# CL 14:0_16:0_16:0_18:1

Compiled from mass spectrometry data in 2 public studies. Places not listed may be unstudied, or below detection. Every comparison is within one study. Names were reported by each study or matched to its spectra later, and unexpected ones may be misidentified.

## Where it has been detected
- A549 cells (Homo sapiens): 1 study
- LS174T cells (Homo sapiens): 1 study
- kidney (Mus musculus): 1 study